## At2g30270, Protein LURP-one-related 7 in Arabidopsis thaliana

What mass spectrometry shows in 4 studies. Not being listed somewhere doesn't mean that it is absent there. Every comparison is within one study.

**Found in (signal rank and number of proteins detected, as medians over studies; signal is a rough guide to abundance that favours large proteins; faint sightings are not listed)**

  shoot  rank 3300 of 6100 (2 studies, 3200 to 3300)
  root  rank 4200 of 7100 (2 studies, 3400 to 5100)
  whole plant  rank 6700 of 10000 (1 study)